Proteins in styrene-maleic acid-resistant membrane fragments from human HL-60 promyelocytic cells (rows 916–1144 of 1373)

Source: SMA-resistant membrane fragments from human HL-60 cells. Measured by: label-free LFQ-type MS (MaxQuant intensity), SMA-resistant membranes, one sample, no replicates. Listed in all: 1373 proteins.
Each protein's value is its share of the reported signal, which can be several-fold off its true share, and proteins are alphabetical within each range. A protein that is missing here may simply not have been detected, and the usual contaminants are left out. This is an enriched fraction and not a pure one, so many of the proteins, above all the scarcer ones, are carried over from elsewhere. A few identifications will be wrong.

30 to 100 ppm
gene name	name	known location
ABCE1	ATP-binding cassette sub-family E member 1	cytoplasm and mitochondrion
ABRACL	Costars family protein ABRACL	
ACADM	Medium-chain specific acyl-CoA dehydrogenase, mitochondrial	mitochondrion
ACO2	Aconitate hydratase, mitochondrial	mitochondrion
ACOT7	Cytosolic acyl coenzyme A thioester hydrolase	cytoplasm and cytosol
ACP1	Low molecular weight phosphotyrosine protein phosphatase	cytoplasm
ACTN1	Alpha-actinin-1	cytoplasm and cytoskeleton
ADRM1	Proteasomal ubiquitin receptor ADRM1	cytoplasm and nucleus
AP1M1	AP-1 complex subunit mu-1	Golgi and cytoplasmic vesicle
AP3D1	AP-3 complex subunit delta-1	cytoplasm and Golgi
ARCN1	Coatomer subunit delta	cytoplasm and Golgi
ATP5PD	ATP synthase peripheral stalk subunit d, mitochondrial	mitochondrion
ATXN2L	Ataxin-2-like protein	membrane and cytoplasm
BCR	Breakpoint cluster region protein	postsynaptic density and cell projection
BGN	Biglycan	secreted and extracellular space
BOLA2	BolA-like protein 2	cytoplasm and nucleus
BRD4	Bromodomain-containing protein 4	nucleus and chromosome
BTF3	Transcription factor BTF3	cytoplasm and nucleus
CDC5L	Cell division cycle 5-like protein	nucleus and cytoplasm
CFDP1	Craniofacial development protein 1	chromosome and centromere
CLCN7	H(+)/Cl(-) exchange transporter 7	lysosome
COX7A2L	Cytochrome c oxidase subunit 7A2-like, mitochondrial	mitochondrion
CSTB	Cystatin-B	cytoplasm and nucleus
CTPS1	CTP synthase 1	cytoplasm and cytosol
CYB5R3	NADH-cytochrome b5 reductase 3	endoplasmic reticulum and mitochondrion
DAGLB	Diacylglycerol lipase-beta	cell membrane
DBNL	Drebrin-like protein	cytoplasm and cytoskeleton
DDX23	Probable ATP-dependent RNA helicase DDX23	nucleus and chromosome
DDX39A	ATP-dependent RNA helicase DDX39A	nucleus and cytoplasm
DEF6	Differentially expressed in FDCP 6 homolog	cytoplasm and cell membrane
DLAT	Dihydrolipoyllysine-residue acetyltransferase component of pyruvate dehydrogenase complex, mitochondrial	mitochondrion
DLD	Dihydrolipoyl dehydrogenase, mitochondrial	mitochondrion and nucleus
DNAJC9	DnaJ homolog subfamily C member 9	nucleus and cytoplasm
ECHS1	Enoyl-CoA hydratase, mitochondrial	
EIF3F	Eukaryotic translation initiation factor 3 subunit F	cytoplasm
EIF3M	Eukaryotic translation initiation factor 3 subunit M	cytoplasm
EIF6	Eukaryotic translation initiation factor 6	cytoplasm and nucleus
ETFA	Electron transfer flavoprotein subunit alpha, mitochondrial	mitochondrion
FARSB	Phenylalanine--tRNA ligase beta subunit	cytoplasm
FDPS	Farnesyl pyrophosphate synthase	cytoplasm
FMOD	Fibromodulin	secreted and extracellular space
G3BP2	Ras GTPase-activating protein-binding protein 2	cytoplasm and stress granule
G6PD	Glucose-6-phosphate 1-dehydrogenase	cytoplasm and cytosol
GAR1	H/ACA ribonucleoprotein complex subunit 1	nucleus and nucleolus
GMFG	Glia maturation factor gamma	
GRB2	Growth factor receptor-bound protein 2	nucleus and cytoplasm
GSPT2	Eukaryotic peptide chain release factor GTP-binding subunit ERF3B	cytoplasm
GTF2I	General transcription factor II-I	cytoplasm and nucleus
H1-10	Histone H1.10	nucleus and chromosome
HNRNPUL2	Heterogeneous nuclear ribonucleoprotein U-like protein 2	nucleus
ICAM3	Intercellular adhesion molecule 3	membrane
ITM2C	Integral membrane protein 2C	lysosome and cell membrane
KDM1A	Lysine-specific histone demethylase 1A	nucleus and chromosome
KRT8	Keratin, type II cytoskeletal 8	cytoplasm and nucleus
LAMTOR4	Ragulator complex protein LAMTOR4	lysosome
LPIN2	Phosphatidate phosphatase LPIN2	nucleus and cytoplasm
LSM2	U6 snRNA-associated Sm-like protein LSm2	nucleus
MACROD1	ADP-ribose glycohydrolase MACROD1	nucleus
MAP4	Microtubule-associated protein 4	cytoplasm and cytoskeleton
MARS1	Methionine--tRNA ligase, cytoplasmic	cytoplasm and cytosol
ME2	NAD-dependent malic enzyme, mitochondrial	mitochondrion
MRPL4	Large ribosomal subunit protein uL4m	mitochondrion
MSH6	DNA mismatch repair protein Msh6	nucleus and chromosome
MTA2	Metastasis-associated protein MTA2	nucleus
MTPN	Myotrophin	cytoplasm and nucleus
MYH7	Myosin-7	cytoplasm and myofibril
NANS	N-acetylneuraminate-9-phosphate synthase	
NASP	Nuclear autoantigenic sperm protein	cytoplasm and nucleus
NCSTN	Nicastrin	membrane and cytoplasmic vesicle membrane
NDUFA10	NADH dehydrogenase [ubiquinone] 1 alpha subcomplex subunit 10, mitochondrial	mitochondrion
NDUFA12	NADH dehydrogenase [ubiquinone] 1 alpha subcomplex subunit 12	mitochondrion
NDUFA5	NADH dehydrogenase [ubiquinone] 1 alpha subcomplex subunit 5	mitochondrion
NDUFS7	NADH dehydrogenase [ubiquinone] iron-sulfur protein 7, mitochondrial	mitochondrion
NMT1	Glycylpeptide N-tetradecanoyltransferase 1	cytoplasm and cytosol
NOLC1	Nucleolar and coiled-body phosphoprotein 1	nucleus and nucleolus
NOMO1	BOS complex subunit NOMO1	endoplasmic reticulum
NUCKS1	Nuclear ubiquitous casein and cyclin-dependent kinase substrate 1	nucleus and chromosome
OSBP	Oxysterol-binding protein 1	cytoplasm and cytosol
P4HA1	Prolyl 4-hydroxylase subunit alpha-1	endoplasmic reticulum
PABPC4	Polyadenylate-binding protein	
PDHA1	Pyruvate dehydrogenase E1 component subunit alpha, somatic form, mitochondrial	mitochondrion
PDHB	Pyruvate dehydrogenase E1 component subunit beta, mitochondrial	mitochondrion
PGAM5	Serine/threonine-protein phosphatase PGAM5, mitochondrial	mitochondrion
PGRMC1	Membrane-associated progesterone receptor component 1	microsome membrane and smooth endoplasmic reticulum membrane
PHF5A	PHD finger-like domain-containing protein 5A	nucleus
PITPNB	Phosphatidylinositol transfer protein beta isoform	Golgi and endoplasmic reticulum
PPP2CA	Serine/threonine-protein phosphatase 2A catalytic subunit alpha isoform	cytoplasm and nucleus
PPP2R2A	Serine/threonine-protein phosphatase 2A 55 kDa regulatory subunit B alpha isoform	
PRKCD	Protein kinase C delta type	cytoplasm and perinuclear region
PRPF38A	Pre-mRNA-splicing factor 38A	nucleus
PSMB2	Proteasome subunit beta type-2	cytoplasm and nucleus
PSMD4	26S proteasome non-ATPase regulatory subunit 4	
PSMG1	Proteasome assembly chaperone 1	cytoplasm and endoplasmic reticulum
PTDSS1	Phosphatidylserine synthase 1	endoplasmic reticulum
PTTG1IP	Pituitary tumor-transforming gene 1 protein-interacting protein	membrane and cytoplasm
PYCR1	Pyrroline-5-carboxylate reductase 1, mitochondrial	mitochondrion
RANBP3	Ran-binding protein 3	
RBM25	RNA-binding protein 25	nucleus and cytoplasm
RNH1	Ribonuclease inhibitor	cytoplasm and nucleus
RPA1	Replication protein A 70 kDa DNA-binding subunit	nucleus and pml body
RPL35	Large ribosomal subunit protein uL29	cytoplasm
RPL36AL/RPL36A	Ribosomal protein eL42-like	cytoplasm
RRM2	Ribonucleoside-diphosphate reductase subunit M2	cytoplasm and nucleus
RTN3	Reticulon-3	endoplasmic reticulum and Golgi
RUFY1	RUN and FYVE domain-containing protein 1	early endosome membrane
S100A4	Protein S100-A4	secreted and nucleus
SART1	U4/U6.U5 tri-snRNP-associated protein 1	nucleus
SCARB2	Lysosome membrane protein 2	lysosome
SCP2	Sterol carrier protein 2	peroxisome and cytoplasm
SEC13	Protein SEC13 homolog	cytoplasmic vesicle and copii-coated vesicle membrane
SERPINB2	Plasminogen activator inhibitor 2	cytoplasm and secreted
SF3A3	Splicing factor 3A subunit 3	nucleus
SLC12A9	Solute carrier family 12 member 9	cell membrane and lysosome
SLC25A11	Mitochondrial 2-oxoglutarate/malate carrier protein	mitochondrion
SLC2A1	Solute carrier family 2, facilitated glucose transporter member 1	cell membrane and melanosome
SLC35F2	Solute carrier family 35 member F2	membrane
SLK	STE20-like serine/threonine-protein kinase	cytoplasm
SNRNP70	U1 small nuclear ribonucleoprotein 70 kDa	nucleus and nucleoplasm
SNRPA	U1 small nuclear ribonucleoprotein A	nucleus
SNRPA1	U2 small nuclear ribonucleoprotein A'	nucleus
SORBS3	Vinexin	cell junction and cytoplasm
SPCS2	Signal peptidase complex subunit 2	endoplasmic reticulum
SRSF9	Serine/arginine-rich splicing factor 9	nucleus
SSBP1	Single-stranded DNA-binding protein, mitochondrial	mitochondrion
STAT1	Signal transducer and activator of transcription 1-alpha/beta	cytoplasm and nucleus
STT3B	Dolichyl-diphosphooligosaccharide--protein glycosyltransferase subunit STT3B	endoplasmic reticulum
TM9SF2	Transmembrane 9 superfamily member 2	endosome membrane and Golgi
TMCO1	Calcium load-activated calcium channel	endoplasmic reticulum and Golgi
TMEM192	Transmembrane protein 192	lysosome and late endosome
TMEM245	Transmembrane protein 245	membrane
TRIM23	E3 ubiquitin-protein ligase TRIM23	cytoplasm and endomembrane system
TSPAN14	Tetraspanin-14	cell membrane
TXNRD1	Thioredoxin reductase 1, cytoplasmic	cytoplasm and nucleus
UBAP2	Ubiquitin-associated protein 2	nucleus and chromosome
UBE2M	NEDD8-conjugating enzyme Ubc12	
ULBP2/RAET1G/RAET1L	UL16-binding protein 2	cell membrane and endoplasmic reticulum
UPF1	Regulator of nonsense transcripts 1	cytoplasm and p-body
UQCRB	Cytochrome b-c1 complex subunit 7	mitochondrion
USP14	Ubiquitin carboxyl-terminal hydrolase 14	cytoplasm and cell membrane
VCL	Vinculin	cell membrane and cell junction
WASHC2A	WASH complex subunit 2A	early endosome membrane and cell membrane
YWHAG	14-3-3 protein gamma	cytoplasm and cytosol
ZC3H6	Zinc finger CCCH domain-containing protein 6	

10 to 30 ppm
gene name	name	known location
AP1B1	AP-1 complex subunit beta-1	Golgi and cytoplasmic vesicle
BZW1	eIF5-mimic protein 2	
BZW2	eIF5-mimic protein 1	cytoplasm
CARD19	Caspase recruitment domain-containing protein 19	nucleus and endoplasmic reticulum
CCDC22	Coiled-coil domain-containing protein 22	endosome and cytoplasm
CHCHD6	MICOS complex subunit MIC25	mitochondrion
CISD1	CDGSH iron-sulfur domain-containing protein 1	mitochondrion
CLIP1	CAP-Gly domain-containing linker protein 1	cytoplasm and cytoskeleton
CPD	Carboxypeptidase D	cell membrane
CPT1A	Carnitine O-palmitoyltransferase 1, liver isoform	mitochondrion
CSK	Tyrosine-protein kinase CSK	cytoplasm and cell membrane
DCXR	L-xylulose reductase	membrane
DNAJA1	DnaJ homolog subfamily A member 1	membrane and cytoplasm
DNAJA3	DnaJ homolog subfamily A member 3, mitochondrial	mitochondrion and cytoplasm
DNAJC7	DnaJ homolog subfamily C member 7	cytoplasm and nucleus
DPF2	Zinc finger protein ubi-d4	nucleus and cytoplasm
DYNC1I2	Cytoplasmic dynein 1 intermediate chain 2	cytoplasm and cytoskeleton
EFL1	Elongation factor-like GTPase 1	
EIF2A	Eukaryotic translation initiation factor 2A	
EIF3E	Eukaryotic translation initiation factor 3 subunit E	
EIF5	Eukaryotic translation initiation factor 5	cytoplasm
EIF5B	Eukaryotic translation initiation factor 5B	cytoplasm
EPB41L4A	Band 4.1-like protein 4A	cytoplasm and cytoskeleton
EXOSC4	Exosome complex component RRP41	cytoplasm and nucleus
F11R	Junctional adhesion molecule A	cell junction and tight junction
FAM162A	Protein FAM162A	mitochondrion
FKBP8	Peptidyl-prolyl cis-trans isomerase FKBP8	mitochondrion
FXR1	RNA-binding protein FXR1	cytoplasm and cytoplasmic ribonucleoprotein granule
H1-3	Histone H1.3	nucleus and chromosome
HAT1	Histone acetyltransferase type B catalytic subunit	nucleus and mitochondrion
HLA-C	HLA class I histocompatibility antigen, C alpha chain	cell membrane and endoplasmic reticulum
HSPH1	Heat shock protein 105 kDa	cytoplasm
IGSF8	Immunoglobulin superfamily member 8	cell membrane
ITGB5	Integrin beta-5	cell membrane
IWS1	Protein IWS1 homolog	nucleus
KPNB1	Importin subunit beta-1	cytoplasm and nucleus
LASP1	LIM and SH3 domain protein 1	cytoplasm and cell cortex
LUM	Lumican	secreted and extracellular space
MAGT1	Dolichyl-diphosphooligosaccharide--protein glycosyltransferase subunit MAGT1	cell membrane and endoplasmic reticulum
MAPRE1	Microtubule-associated protein RP/EB family member 1	cytoplasm and cytoskeleton
MFAP1	Microfibrillar-associated protein 1	nucleus
MRPL44	Large ribosomal subunit protein mL44	mitochondrion
MSRA	Mitochondrial peptide methionine sulfoxide reductase	mitochondrion and cytoplasm
MT-ND1	NADH-ubiquinone oxidoreductase chain 1	mitochondrion
NAA15	N-alpha-acetyltransferase 15, NatA auxiliary subunit	cytoplasm and nucleus
NDUFA6	NADH dehydrogenase [ubiquinone] 1 alpha subcomplex subunit 6	mitochondrion
NOP58	Nucleolar protein 58	nucleus and nucleolus
NPM3	Nucleoplasmin-3	nucleus and nucleolus
NSUN2	RNA cytosine C(5)-methyltransferase NSUN2	nucleus and nucleolus
NUFIP2	FMR1-interacting protein NUFIP2	nucleus and cytoplasm
PACSIN2	Protein kinase C and casein kinase substrate in neurons protein 2	cytoplasm and cytoskeleton
PCNA	Proliferating cell nuclear antigen	nucleus
PCNP	PEST proteolytic signal-containing nuclear protein	nucleus
PFDN2	Prefoldin subunit 2	nucleus and cytoplasm
PMPCB	Mitochondrial-processing peptidase subunit beta	mitochondrion
PPAT	Amidophosphoribosyltransferase	
PPP1CB	Serine/threonine-protein phosphatase PP1-beta catalytic subunit	cytoplasm and nucleus
PPP1R14B	Protein phosphatase 1 regulatory subunit 14B	cytoplasm
PRCP	Lysosomal Pro-X carboxypeptidase	lysosome
PRPF31	U4/U6 small nuclear ribonucleoprotein Prp31	nucleus and cajal body
PSMD13	26S proteasome non-ATPase regulatory subunit 13	
RABGAP1L	Rab GTPase-activating protein 1-like, isoform 10	
RDX	Radixin	cell membrane and cytoplasm
RNMT	mRNA cap guanine-N(7) methyltransferase	nucleus
SEC11A	Signal peptidase complex catalytic subunit SEC11A	endoplasmic reticulum
SEC61A1	Protein transport protein Sec61 subunit alpha isoform 1	endoplasmic reticulum
SEL1L	Protein sel-1 homolog 1	endoplasmic reticulum
SH3BP1	SH3 domain-binding protein 1	cell projection and cell junction
SMARCC2	SWI/SNF complex subunit SMARCC2	nucleus
SMARCE1	SWI/SNF-related matrix-associated actin-dependent regulator of chromatin subfamily E member 1	nucleus
SMC4	Structural maintenance of chromosomes protein 4	nucleus and cytoplasm
STRAP	Serine-threonine kinase receptor-associated protein	cytoplasm and nucleus
STXBP2	Syntaxin-binding protein 2	
SUGT1	Protein SGT1 homolog	cytoplasm and nucleus
TBC1D10B	TBC1 domain family member 10B	cytoplasm and cell membrane
TIMM13	Mitochondrial import inner membrane translocase subunit Tim13	mitochondrion
TMA16	Translation machinery-associated protein 16	nucleus
TMEM33	Transmembrane protein 33	endoplasmic reticulum and melanosome
TMEM43	Transmembrane protein 43	endoplasmic reticulum and nucleus
TOLLIP	Toll-interacting protein	cytoplasm and endosome
TSN	Translin	cytoplasm and nucleus
UBE2E2/UBE2E3	Ubiquitin-conjugating enzyme E2 E2	
UGP2	UTP--glucose-1-phosphate uridylyltransferase	
VPS26A	Vacuolar protein sorting-associated protein 26A	cytoplasm and endosome membrane
VTA1	Vacuolar protein sorting-associated protein VTA1 homolog	cytoplasm and endosome membrane
WBP11	WW domain-binding protein 11	nucleus and cytoplasm